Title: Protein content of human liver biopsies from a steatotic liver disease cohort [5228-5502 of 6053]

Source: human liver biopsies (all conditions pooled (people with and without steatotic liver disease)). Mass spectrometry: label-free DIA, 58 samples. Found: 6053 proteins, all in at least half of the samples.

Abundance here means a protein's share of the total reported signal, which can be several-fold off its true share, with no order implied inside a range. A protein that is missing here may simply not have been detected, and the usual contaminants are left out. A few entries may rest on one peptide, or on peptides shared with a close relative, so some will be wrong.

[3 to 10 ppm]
* ABHD15
* ACTG2
* ANAPC2
* ANKRD44
* APOF
* APTX
* AR
* ARB2A
* ARFGEF1
* ARFIP2
* ARFRP1
* ARHGAP45
* ARID1A
* ARIH2
* ARL2
* ARL2BP
* ARMC6
* ARMH3
* ARRDC1
* ASH2L
* ATG16L1
* ATG5
* AVL9
* BAIAP2L1
* BCR
* BRI3
* CALCOCO2
* CASKIN2
* CBFA2T3
* CCDC85C
* CCM2
* CD93
* CDC42BPA
* CDC42SE2
* CDK2
* CDK6
* CHAMP1
* CHKB
* CHRAC1
* CLN5
* CMC4
* CNDP1
* CNPY4
* COA7
* COG1
* CPNE2
* CRHBP
* CSTF2T
* CTCF
* CTDP1
* CWC27
* DBR1
* DDX10
* DDX24
* DHX36
* DNAAF10
* DNAJB4
* DNAJC19
* DOCK1
* DOCK2
* DOCK7
* DOLPP1
* DPF2
* DST
* EEF2K
* ELFN1
* ELOA
* ELP4
* EMC10
* ENTPD8
* ENY2
* ERO1B
* ETNK2
* EXD2
* F5
* FAM210B
* FKBP10
* FMO1
* GATAD2B
* GBP2
* GCGR
* GCH1
* GDAP2
* GLCE
* GLS
* GPD2
* GRB10
* GTPBP10
* GYPC
* HDAC3
* HLA-E
* HLCS
* HNRNPA1L2
* HOOK2
* HPS5
* HS2ST1
* HSDL1
* IFIH1
* IGLV1-40
* INHBC
* INPP5K
* INS-IGF2
* IRF2BP2
* ITGAL
* ITGAM
* ITM2B
* JPT1
* KIF2A
* LEO1
* LIG3
* LRRC20
* LRRC41
* MACO1
* MAN1B1
* MAP3K2
* MBP
* MCC
* MCL1
* MCMBP
* MEST
* METTL3
* MFSD1
* Mgu
* MIEF1
* MLX
* MMP15
* MRPL14
* MTIF3
* MTO1
* MXRA7
* NAT1
* NCF4
* NCK2
* NCKAP1L
* NDUFB2
* NEDD4L
* NELFCD
* NES
* NFXL1
* NOL11
* NOS1AP
* NOTCH2
* NPC1
* NRBF2
* NT5C3A
* OASL
* OLFML1
* P4HA2
* PAK4
* PAN2
* PARD3
* PARVG
* PCOLCE
* PDE6D
* PDLIM3
* PDP1
* PDRG1
* PEX10
* PEX26
* PID1
* PLPP1
* PNPLA4
* POFUT2
* PPP1R10
* PPP2R5C
* PPP4R2
* PRKCI
* PRKD2
* PRODH
* PRSS27
* PTPRK
* PTPRM
* PUS10
* QRSL1
* RABGAP1L
* RABGEF1
* RALGAPB
* RAPGEF4
* RARS2
* RASIP1
* RAVER1
* RBBP5
* RFC1
* RGS10
* RIMOC1
* RNF20
* RNF31
* RPF2
* RPP40
* RUFY3
* S100A14
* SCRN1
* SCYL3
* SDF2
* SH3D19
* SHANK3
* SIGLEC9
* SIN3A
* SKAP2
* SLC12A7
* SLC17A2
* SLC17A5
* SLC25A17
* SLC47A1
* SLC4A1AP
* SMAD4
* SMPD4
* SNX7
* STAG2
* STARD3
* STK3
* STK4
* STX16
* SUGP1
* SYMPK
* SYNRG
* SYPL2
* SZRD1
* TAB3
* TAX1BP3
* TBC1D4
* TBCC
* TELO2
* TFCP2
* TFIP11
* THEM4
* THEMIS2
* THUMPD3
* TMEM167B
* TMEM209
* TMEM222
* TMEM38B
* TMX3
* TNFAIP2
* TOR2A
* TOX4
* TPK1
* TPPP
* TRAF6
* TRAPPC11
* TRIM22
* TRIM47
* TRMU
* TYK2
* UBAC1
* UBE2E1
* UBE2F
* UBE4B
* UBXN8
* UEVLD
* UNC13B
* UPP1
* USP16
* USP30
* USP4
* USP40
* UTP6
* VAV1
* VCAM1
* VPS37C
* VPS41
* VWA1
* WDR12
* WDR3
* WTAP
* WWOX
* XPO5
* XRN1
* YTHDC2
* YTHDF2
* ZFYVE16
* ZGPAT
* ZNF428
* ZNF512
* ZPR1